# Clostridioides difficile CD630_27050 (Amidohydrolase) [Q183D9]

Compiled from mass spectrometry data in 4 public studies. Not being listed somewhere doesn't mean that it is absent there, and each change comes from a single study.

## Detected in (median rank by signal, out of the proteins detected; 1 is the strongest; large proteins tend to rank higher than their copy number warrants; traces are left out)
• cultured cells (Clostridioides difficile with Agathobacter rectalis)  #410 of 1700 (1 study)
• cultured cells  #410 of 1600 (3 studies, 190 to 550)

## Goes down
• spores of Clostridioides difficile 630 vs vegetative cells of Clostridioides difficile 630 grown in culture | spores vs vegetative cells | 2.8× (n=3)